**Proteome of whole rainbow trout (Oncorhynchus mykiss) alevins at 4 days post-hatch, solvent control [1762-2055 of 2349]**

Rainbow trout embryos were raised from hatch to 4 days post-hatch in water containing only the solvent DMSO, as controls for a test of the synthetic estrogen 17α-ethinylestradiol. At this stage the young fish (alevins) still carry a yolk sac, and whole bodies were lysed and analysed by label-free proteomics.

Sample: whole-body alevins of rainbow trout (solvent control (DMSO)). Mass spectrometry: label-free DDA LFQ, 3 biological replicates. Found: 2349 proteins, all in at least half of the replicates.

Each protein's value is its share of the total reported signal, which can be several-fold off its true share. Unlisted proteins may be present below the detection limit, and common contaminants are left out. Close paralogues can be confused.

protein S100-A1-like, partial (XP_021474641.1): 5 ppm; 4-hydroxyphenylpyruvate dioxygenase-like (XP_021477005.1): 5 ppm; kelch-like protein 31 (XP_021432167.1): 5 ppm; myosin light chain 1, cardiac muscle-like (XP_021462347.1): 5 ppm; ADP-ribosylation factor-like protein 8A (XP_021471700.1): 5 ppm; coatomer subunit beta-like (XP_021442761.1): 5 ppm; visinin-like protein 1 (XP_021468062.1): 5 ppm; cytochrome b-c1 complex subunit 1, mitochondrial-like (XP_021465241.1): 5 ppm; proteasomal ubiquitin receptor ADRM1-like (XP_021422458.1): 5 ppm; nucleolar GTP-binding protein 1 (XP_021468846.1): 5 ppm; leucine-rich repeat extensin-like protein 2 (XP_021417239.1): 5 ppm; phosphoribosylformylglycinamidine synthase (XP_021459858.1): 5 ppm, seen in 2 of 3; L-xylulose reductase (XP_021431894.1): 5 ppm; dihydrolipoyl dehydrogenase, mitochondrial-like (XP_021422999.1): 5 ppm; protein NDRG3-like isoform X6 (XP_021471730.1): 5 ppm; ADP-ribosylation factor-like protein 1 (XP_021456633.1): 4.9 ppm; tenascin-N isoform X3 (XP_021445176.1): 4.9 ppm; fascin-like (XP_021449967.1): 4.9 ppm; calsequestrin-2-like (XP_021453437.1): 4.9 ppm; poly (XP_021456474.1): 4.9 ppm; protein NipSnap homolog 2-like (XP_021443586.1): 4.9 ppm; ester hydrolase C11orf54 homolog (XP_021479232.1): 4.9 ppm; catechol O-methyltransferase-like isoform X2 (XP_021422653.1): 4.9 ppm; fermitin family homolog 2-like (XP_021438704.1): 4.9 ppm; peroxisomal multifunctional enzyme type 2 (XP_021460921.1): 4.9 ppm; plakophilin-3-like (XP_021456851.1): 4.9 ppm; coiled-coil-helix-coiled-coil-helix domain-containing protein 2-like (XP_021438176.1): 4.9 ppm; cathepsin D-like (XP_021413174.1): 4.9 ppm; dehydrogenase/reductase SDR family member 4-like isoform X2 (XP_021470615.1): 4.8 ppm; NADH dehydrogenase [ubiquinone] flavoprotein 2, mitochondrial-like (XP_021445792.1): 4.8 ppm.
isocitrate dehydrogenase (XP_021421507.1): 4.8 ppm; nucleosome assembly protein 1-like 4 isoform X1 (XP_021419839.1): 4.8 ppm; C-_U-editing enzyme APOBEC-2-like (XP_021424417.1): 4.8 ppm; serine-threonine kinase receptor-associated protein-like (XP_021433216.1): 4.8 ppm; proteasome activator complex subunit 1-like (XP_021475767.1): 4.8 ppm; radixin-like (XP_021464320.1): 4.8 ppm; IgGFc-binding protein-like (XP_021475105.1): 4.8 ppm; ATP-dependent RNA helicase A, partial (XP_021445207.1): 4.8 ppm; kelch-like protein 31 (XP_021427545.1): 4.8 ppm; aromatic-L-amino-acid decarboxylase-like (XP_021448675.1): 4.8 ppm; coronin-7-like (XP_021450122.1): 4.8 ppm; ataxin-2-like protein (XP_021480056.1): 4.8 ppm; alpha-actinin-1-like (XP_021470482.1): 4.8 ppm; xin actin-binding repeat-containing protein 1-like (XP_021469799.1): 4.8 ppm; mimecan-like (XP_021425839.1): 4.7 ppm; girdin-like isoform X8 (XP_021436373.1): 4.7 ppm, seen in 2 of 3; stress-70 protein, mitochondrial (XP_021416481.1): 4.7 ppm; lamina-associated polypeptide 2, isoforms beta/gamma-like isoform X1 (XP_021419102.1): 4.7 ppm; dual specificity mitogen-activated protein kinase kinase 2-like (XP_021469614.1): 4.7 ppm; sciellin isoform X2 (XP_021434271.1): 4.7 ppm; spermidine synthase (XP_021471774.1): 4.7 ppm; phosphomannomutase 2 (XP_021449656.1): 4.7 ppm; collagen alpha-1(XVIII) chain-like (XP_021426351.1): 4.7 ppm; U5 small nuclear ribonucleoprotein 40 kDa protein-like (XP_021415483.1): 4.7 ppm; cleavage and polyadenylation specificity factor subunit 6 (XP_021434130.1): 4.7 ppm; integrin alpha-6-like (XP_021469560.1): 4.6 ppm; la-related protein 4-like (XP_021465674.1): 4.6 ppm; lysosomal protective protein-like (XP_021441984.1): 4.6 ppm; nucleobindin-2-like isoform X2 (XP_021442139.1): 4.6 ppm; prohibitin-2-like isoform X2 (XP_021468341.1): 4.6 ppm.
COP9 signalosome complex subunit 8 isoform X2 (XP_021434383.1): 4.6 ppm; ribosomal L1 domain-containing protein 1-like (XP_021436909.1): 4.6 ppm; COP9 signalosome complex subunit 2 (XP_021454333.1): 4.5 ppm; pre-mRNA-processing factor 39-like isoform X2 (XP_021439104.1): 4.5 ppm; beta-soluble NSF attachment protein-like isoform X1 (XP_021440699.1): 4.5 ppm; cytoplasmic FMR1-interacting protein 1 homolog (XP_021460523.1): 4.5 ppm; Replication protein A 14 kDa subunit (NP_001158561.1): 4.5 ppm; basal cell adhesion molecule-like (XP_021480131.1): 4.5 ppm; protein DJ-1zDJ-1 (XP_021465474.1): 4.5 ppm; voltage-dependent anion-selective channel protein 2-like (XP_021436794.1): 4.5 ppm; methylosome protein 50-like (XP_021424978.1): 4.5 ppm; sister chromatid cohesion protein PDS5 homolog B-like (XP_021439535.1): 4.5 ppm; myozenin-2-like isoform X2 (XP_021474753.1): 4.5 ppm; protein-glutamine gamma-glutamyltransferase 2-like (XP_021424261.1): 4.5 ppm; glyoxylate reductase/hydroxypyruvate reductase-like (XP_021439460.1): 4.5 ppm; protein MEMO1 (XP_021420253.1): 4.5 ppm; prostaglandin E synthase 3-like isoform X2 (XP_021471285.1): 4.5 ppm; protein S100-A5-like (XP_021454007.1): 4.5 ppm; recoverin-like (XP_021478562.1): 4.5 ppm; RNA-binding protein 12B-like isoform X1 (XP_021440576.1): 4.4 ppm; cullin-9-like (XP_021436009.1): 4.4 ppm; nucleophosmin-like isoform X3 (XP_021417018.1): 4.4 ppm; chromobox protein homolog 1 isoform X3 (XP_021420678.1): 4.4 ppm; alpha-internexin-like (XP_021439863.1): 4.4 ppm; putative phospholipase B-like 2 (XP_021477384.1): 4.4 ppm; calcyclin-binding protein (XP_021445172.1): 4.4 ppm; AP-3 complex subunit beta-1-like (XP_021446361.1): 4.4 ppm; ribosyldihydronicotinamide dehydrogenase [quinone] (XP_021449213.1): 4.4 ppm; ADP-sugar pyrophosphatase-like isoform X2 (XP_021419354.1): 4.4 ppm; histone acetyltransferase type B catalytic subunit (XP_021452833.1): 4.4 ppm.
aconitate hydratase, mitochondrial-like (XP_021480812.1): 4.4 ppm; beta-2-glycoprotein 1-like (XP_021423791.1): 4.4 ppm; non-specific lipid-transfer protein-like (XP_021469970.1): 4.3 ppm; phosphoacetylglucosamine mutase (XP_021456317.1): 4.3 ppm; cytochrome b-c1 complex subunit 8-like (XP_021438995.1): 4.3 ppm; SUMO-conjugating enzyme UBC9-B isoform X2 (XP_021480663.1): 4.3 ppm; chromobox protein homolog 1-like (XP_021413252.1): 4.3 ppm; protein ERGIC-53 isoform X2 (XP_021478277.1): 4.3 ppm; fumarate hydratase, mitochondrial-like (XP_021451542.1): 4.3 ppm; complement component 1 Q subcomponent-binding protein, mitochondrial (XP_021473073.1): 4.3 ppm; probable 28S rRNA (cytosine-C(5))-methyltransferase (XP_021445946.1): 4.3 ppm; heat shock 70 kDa protein 14 (XP_021451006.1): 4.3 ppm; serrate RNA effector molecule homolog isoform X2 (XP_021473891.1): 4.3 ppm; Creatine kinase, testis isozyme (tck1): 4.3 ppm; N(G),N(G)-dimethylarginine dimethylaminohydrolase 2-like (XP_021427356.1): 4.2 ppm; ras-related protein Rab-18-B-like (XP_021445717.1): 4.2 ppm; WD40 repeat-containing protein SMU1 (XP_021439699.1): 4.2 ppm; LIM and senescent cell antigen-like-containing domain protein 1 (XP_021426270.1): 4.2 ppm; gamma-crystallin M1-like (XP_021435670.1): 4.2 ppm; protein TFG-like isoform X3 (XP_021435591.1): 4.2 ppm, seen in 2 of 3; eukaryotic translation initiation factor 4 gamma 1-like (XP_021444019.1): 4.2 ppm; cytochrome c oxidase subunit 6B1-like (XP_021420791.1): 4.2 ppm; far upstream element-binding protein 3-like isoform X12 (XP_021458095.1): 4.2 ppm; platelet-activating factor acetylhydrolase IB subunit gamma-like isoform X2 (XP_021479440.1): 4.2 ppm; prefoldin subunit 2-like isoform X2 (XP_021470557.1): 4.2 ppm; 26S proteasome non-ATPase regulatory subunit 5 (XP_021458913.1): 4.2 ppm; interleukin enhancer-binding factor 3 isoform X2 (XP_021413811.1): 4.2 ppm; 2-oxoisovalerate dehydrogenase subunit alpha, mitochondrial (XP_021437332.1): 4.2 ppm; lens fiber major intrinsic protein-like (XP_021421481.1): 4.1 ppm; dynein heavy chain 1, axonemal (XP_021425334.1): 4.1 ppm.
drebrin-like (XP_021473667.1): 4.1 ppm; ATP synthase subunit O, mitochondrial-like isoform X1 (XP_021435009.1): 4.1 ppm; RNA binding protein fox-1 homolog 2-like isoform X7 (XP_021423435.1): 4.1 ppm; chromodomain-helicase-DNA-binding protein 3-like isoform X3 (XP_021470710.1): 4.1 ppm; proteolipid protein 2-like isoform X1 (XP_021472128.1): 4.1 ppm; RNA-binding protein with serine-rich domain 1-like (XP_021481472.1): 4.1 ppm; flotillin-1-like (XP_021448511.1): 4.1 ppm; UDP-glucuronosyltransferase-like (XP_021434521.1): 4.1 ppm; uncharacterized protein LOC110513545 (XP_021449002.1): 4.1 ppm; putative adenosylhomocysteinase 3 (XP_021433150.1): 4.1 ppm; 60S ribosomal protein L5-like (XP_021468592.1): 4.1 ppm, seen in 2 of 3; retinol-binding protein 1-like (XP_021446300.1): 4.1 ppm; calreticulin-like (XP_021468738.1): 4.1 ppm; histone-lysine N-methyltransferase Smyd1-like (XP_021458168.1): 4.1 ppm; pre-mRNA-processing factor 40 homolog A-like isoform X3 (XP_021452696.1): 4.1 ppm; actin-related protein 2/3 complex subunit 1A (XP_021450973.1): 4 ppm, seen in 2 of 3; nuclear cap-binding protein subunit 1-like isoform X2 (XP_021439703.1): 4 ppm; mitochondrial fission 1 protein-like (XP_021433671.1): 4 ppm; erlin-2-like isoform X4 (XP_021462023.1): 4 ppm; epidermal retinol dehydrogenase 2 (XP_021418483.1): 4 ppm; mycophenolic acid acyl-glucuronide esterase, mitochondrial-like (XP_021474443.1): 4 ppm; transcriptional regulator ATRX-like (XP_021415383.1): 4 ppm; transferrin receptor protein 1-like (XP_021445727.1): 4 ppm; heterogeneous nuclear ribonucleoprotein U-like (XP_021454174.1): 4 ppm; tRNA (cytosine(34)-C(5))-methyltransferase-like isoform X2 (XP_021428073.1): 4 ppm; proteasome subunit alpha type-7 (XP_021444995.1): 4 ppm; host cell factor 1-like (XP_021472672.1): 4 ppm; gamma-enolase isoform X3 (XP_021427639.1): 3.9 ppm; ATP-dependent RNA helicase DDX1 (XP_021456817.1): 3.9 ppm; thymidylate kinase (XP_021460507.1): 3.9 ppm.
regulator of nonsense transcripts 1-like isoform X2 (XP_021445474.1): 3.9 ppm; uncharacterized protein C7orf57 homolog isoform X1 (XP_021434830.1): 3.9 ppm; annexin A2-B-like (XP_021430989.1): 3.9 ppm; tropomyosin alpha-1 chain-like isoform X2 (XP_021459333.1): 3.9 ppm; ictacalcin-like isoform X2 (XP_021451160.1): 3.9 ppm; fragile X mental retardation syndrome-related protein 2-like, partial (XP_021434058.1): 3.9 ppm; signal recognition particle 54 kDa protein-like (XP_021440896.1): 3.9 ppm; unconventional myosin-Ic-like (XP_021437759.1): 3.8 ppm; CTP synthase 1 (XP_021415933.1): 3.8 ppm, seen in 2 of 3; eukaryotic translation initiation factor 4 gamma 2-like isoform X2 (XP_021432406.1): 3.8 ppm; acyl carrier protein, mitochondrial (XP_021450759.1): 3.8 ppm; uncharacterized protein LOC110498875 (XP_021431221.1): 3.8 ppm, seen in 2 of 3; long-chain specific acyl-CoA dehydrogenase, mitochondrial-like, partial (XP_021466560.1): 3.8 ppm; N-acylglucosamine 2-epimerase (XP_021421397.1): 3.8 ppm; PDZ and LIM domain protein 1-like (XP_021462965.1): 3.8 ppm; troponin T, cardiac muscle isoforms-like (XP_021432816.1): 3.8 ppm; UBX domain-containing protein 1-like (XP_021439115.1): 3.8 ppm; splicing factor, proline- and glutamine-rich-like (XP_021427551.1): 3.8 ppm; ras-related C3 botulinum toxin substrate 2 isoform X1 (XP_021481171.1): 3.8 ppm; methylmalonyl-CoA mutase, mitochondrial isoform X2 (XP_021468207.1): 3.8 ppm; uncharacterized protein LOC110527330 isoform X4 (XP_021464208.1): 3.8 ppm; collagen alpha-6(VI) chain-like (XP_021476082.1): 3.8 ppm; RNA-binding protein 12 (XP_021464756.1): 3.7 ppm; dihydropyrimidinase-related protein 2-like (XP_021458228.1): 3.7 ppm; large proline-rich protein BAG6-like isoform X3 (XP_021416112.1): 3.7 ppm; barrier-to-autointegration factor (XP_021474272.1): 3.7 ppm; 3-mercaptopyruvate sulfurtransferase-like (XP_021425926.1): 3.7 ppm; nebulin-related-anchoring protein isoform X7 (XP_021431139.1): 3.7 ppm; mRNA turnover protein 4 homolog (XP_021425120.1): 3.7 ppm; A-kinase anchor protein 12-like (XP_021443187.1): 3.7 ppm.
vacuolar protein sorting-associated protein 29 isoform X2 (XP_021457955.1): 3.7 ppm; V-type proton ATPase catalytic subunit A-like (XP_021418114.1): 3.7 ppm, seen in 2 of 3; COP9 signalosome complex subunit 4 isoform X2 (XP_021458636.1): 3.7 ppm, seen in 2 of 3; tricarboxylate transport protein, mitochondrial isoform X2 (XP_021458555.1): 3.7 ppm; protein transport protein Sec31A isoform X12 (XP_021458621.1): 3.7 ppm; splicing factor 3B subunit 4-like (XP_021427895.1): 3.6 ppm; methionine--tRNA ligase, cytoplasmic (XP_021425783.1): 3.6 ppm; myosin-binding protein C, fast-type isoform X9 (XP_021481208.1): 3.6 ppm; G-protein-signaling modulator 1-like isoform X2 (XP_021446622.1): 3.6 ppm; cartilage-associated protein (XP_021428122.1): 3.6 ppm; S-adenosylmethionine synthase-like (XP_021458287.1): 3.6 ppm; WD repeat-containing protein 61 (XP_021420535.1): 3.6 ppm; cleavage stimulation factor subunit 2-like isoform X2 (XP_021439486.1): 3.6 ppm; UDP-glucose 4-epimerase isoform X1 (XP_021428813.1): 3.6 ppm; V-type proton ATPase subunit C 1-A (XP_021447972.1): 3.6 ppm, seen in 2 of 3; serine/threonine-protein phosphatase 6 catalytic subunit isoform X1 (XP_021457448.1): 3.6 ppm; serine/arginine-rich splicing factor 5-like (XP_021441122.1): 3.6 ppm; calcium-regulated heat stable protein 1-like (XP_021481521.1): 3.5 ppm; signal recognition particle subunit SRP72-like (XP_021439714.1): 3.5 ppm; histone-binding protein N1/N2-like (XP_021469385.1): 3.5 ppm; dynamin-3-like (XP_021469362.1): 3.5 ppm; lupus La protein homolog B-like (XP_021452805.1): 3.5 ppm; SAP domain-containing ribonucleoprotein-like isoform X3 (XP_021465783.1): 3.5 ppm; antithrombin-III-like isoform X2 (XP_021459113.1): 3.5 ppm; DNA-directed RNA polymerase II subunit RPB2-like (XP_021416964.1): 3.5 ppm; serum deprivation-response protein (XP_021452576.1): 3.5 ppm; ryanodine receptor 3-like (XP_021454196.1): 3.5 ppm; cysteine and histidine-rich domain-containing protein 1-like isoform X1 (XP_021433294.1): 3.5 ppm; calcium-binding mitochondrial carrier protein SCaMC-1 (XP_021460240.1): 3.5 ppm; catenin delta-1-like isoform X2 (XP_021416940.1): 3.5 ppm.
myosin regulatory light chain 2, ventricular/cardiac muscle isoform (XP_021424586.1): 3.5 ppm; 39S ribosomal protein L12, mitochondrial-like (XP_021414715.1): 3.5 ppm; ATP-binding cassette sub-family F member 3-like (XP_021442923.1): 3.5 ppm; hematological and neurological expressed 1 protein-like isoform X2 (XP_021414416.1): 3.4 ppm; probable 2-oxoglutarate dehydrogenase E1 component DHKTD1, mitochondrial isoform X2 (XP_021433292.1): 3.4 ppm; N-alpha-acetyltransferase 40 (XP_021470260.1): 3.4 ppm; leukotriene b4 12-hydroxydehydrogenase/15-ketoreductase (NP_001118106.1): 3.4 ppm, seen in 2 of 3; GTP-binding protein SAR1a (NP_001154137.1): 3.4 ppm; peptidyl-prolyl cis-trans isomerase FKBP4-like (XP_021427815.1): 3.4 ppm; cysteine desulfurase, mitochondrial (XP_021464757.1): 3.4 ppm; voltage-dependent calcium channel subunit alpha-2/delta-1-like (XP_021432601.1): 3.4 ppm; gamma-aminobutyric acid receptor-associated protein-like 2 (XP_021449212.1): 3.4 ppm; cathepsin K (XP_021414830.1): 3.4 ppm; flavin reductase (NADPH)-like (XP_021437673.1): 3.4 ppm, seen in 2 of 3; IST1 homolog isoform X2 (XP_021462835.1): 3.4 ppm; mitochondrial 10-formyltetrahydrofolate dehydrogenase-like (XP_021433059.1): 3.4 ppm; acylamino-acid-releasing enzyme isoform X2 (XP_021422637.1): 3.4 ppm; single-stranded DNA-binding protein, mitochondrial-like (XP_021433106.1): 3.3 ppm; acetyl-CoA acetyltransferase, cytosolic (XP_021456368.1): 3.3 ppm, seen in 2 of 3; calponin-3-like (XP_021468730.1): 3.3 ppm; flotillin-2-like (XP_021438191.1): 3.3 ppm; ubiquitin carboxyl-terminal hydrolase 7-like (XP_021481699.1): 3.3 ppm; high choriolytic enzyme 1-like (XP_021450047.1): 3.3 ppm; gamma-crystallin M2-like (XP_021422710.1): 3.3 ppm; DNA topoisomerase 1-like isoform X3 (XP_021425411.1): 3.3 ppm; 5-hydroxyisourate hydrolase-like (XP_021454550.1): 3.3 ppm; twinfilin-1-like (XP_021432481.1): 3.3 ppm; lamin-B receptor-like isoform X2 (XP_021467747.1): 3.3 ppm; musculoskeletal embryonic nuclear protein 1-like (XP_021465275.1): 3.3 ppm; propionyl-CoA carboxylase alpha chain, mitochondrial (XP_021426261.1): 3.2 ppm.
uncharacterized protein LOC110494595 (XP_021425476.1): 3.2 ppm; porphobilinogen deaminase-like isoform X3 (XP_021437607.1): 3.2 ppm; four and a half LIM domains protein 2-like (XP_021464429.1): 3.2 ppm; GPI-anchored protein p137 (NP_001154163.1): 3.2 ppm; NADH dehydrogenase [ubiquinone] iron-sulfur protein 4, mitochondrial (XP_021477927.1): 3.2 ppm; uncharacterized protein C7orf57 homolog isoform X1 (XP_021464431.1): 3.2 ppm; choline transporter-like protein 2 isoform X4 (XP_021412465.1): 3.2 ppm; collagen alpha-1(X) chain-like (XP_021440042.1): 3.2 ppm; tenascin-X-like (XP_021415187.1): 3.2 ppm; Small ubiquitin-related modifier 1 (sumo1): 3.2 ppm; phosphoserine phosphatase-like (XP_021438174.1): 3.2 ppm; methylthioribose-1-phosphate isomerase (XP_021423324.1): 3.2 ppm; N(G),N(G)-dimethylarginine dimethylaminohydrolase 1 (XP_021460263.1): 3.2 ppm; NADPH--cytochrome P450 reductase isoform X3 (XP_021437540.1): 3.1 ppm; complement C3-like (XP_021412335.1): 3.1 ppm; platelet-activating factor acetylhydrolase IB subunit beta-like isoform X2 (XP_021478971.1): 3.1 ppm; FRAS1-related extracellular matrix protein 2-like (XP_021430968.1): 3.1 ppm; envoplakin-like (XP_021481052.1): 3.1 ppm; ribosome production factor 2 homolog (XP_021467452.1): 3.1 ppm; maleylacetoacetate isomerase-like isoform X2 (XP_021430039.1): 3.1 ppm; COP9 signalosome complex subunit 7a (XP_021451497.1): 3.1 ppm; ribulose-phosphate 3-epimerase (XP_021453431.1): 3.1 ppm; cAMP-dependent protein kinase type I-alpha regulatory subunit-like (XP_021437076.1): 3.1 ppm; nascent polypeptide-associated complex subunit alpha-like isoform X2 (XP_021472517.1): 3.1 ppm, seen in 2 of 3; hsp70-binding protein 1-like isoform X2 (XP_021415052.1): 3.1 ppm; protein 4.1-like (XP_021456012.1): 3.1 ppm; 17-beta-hydroxysteroid dehydrogenase 14-like (XP_021481191.1): 3.1 ppm, seen in 2 of 3; peptidyl-prolyl cis-trans isomerase FKBP1A-like (XP_021471655.1): 3.1 ppm; DNA (cytosine-5)-methyltransferase 1-like isoform X2 (XP_021480911.1): 3.1 ppm; proteasome-associated protein ECM29 homolog (XP_021472974.1): 3.1 ppm.
NADH dehydrogenase [ubiquinone] 1 beta subcomplex subunit 8, mitochondrial (XP_021470495.1): 3.1 ppm; NADH dehydrogenase [ubiquinone] 1 alpha subcomplex subunit 3-like (XP_021478107.1): 3.1 ppm; 5,6-dihydroxyindole-2-carboxylic acid oxidase-like (XP_021433728.1): 3 ppm; 2-oxoisovalerate dehydrogenase subunit beta, mitochondrial-like (XP_021451930.1): 3 ppm; serine/threonine-protein phosphatase 2B catalytic subunit alpha isoform isoform X7 (XP_021433785.1): 3 ppm; uncharacterized protein LOC110533214 (XP_021472967.1): 3 ppm; complement factor B-like (XP_021474489.1): 3 ppm; charged multivesicular body protein 4b-like isoform X2 (XP_021422253.1): 3 ppm; heat shock protein HSP 90-alpha (XP_021456591.1): 3 ppm; tumor protein D52-like isoform X4 (XP_021428182.1): 3 ppm; myosin heavy chain, fast skeletal muscle-like (XP_021412126.1): 3 ppm, seen in 2 of 3; ras GTPase-activating-like protein IQGAP1, partial (XP_021449426.1): 3 ppm; eukaryotic translation initiation factor 3 subunit A-like isoform X6 (XP_021463168.1): 3 ppm; interferon-inducible double-stranded RNA-dependent protein kinase activator A homolog (XP_021452914.1): 3 ppm; oleosin-B6-like isoform X2 (XP_021429091.1): 3 ppm; uncharacterized protein LOC110535369 isoform X2 (XP_021476007.1): 3 ppm; polypyrimidine tract-binding protein 1-like isoform X3 (XP_021459092.1): 3 ppm; fatty acid synthase-like (XP_021436965.1): 3 ppm; biliverdin reductase A isoform X2 (XP_021469057.1): 2.9 ppm; fibrous sheath CABYR-binding protein-like (XP_021434637.1): 2.9 ppm; obscurin-like isoform X22 (XP_021469284.1): 2.9 ppm; grpE protein homolog 1, mitochondrial (XP_021433946.1): 2.9 ppm; legumain, partial (XP_021441132.1): 2.9 ppm; tropomyosin alpha-3 chain-like isoform X6 (XP_021449095.1): 2.9 ppm.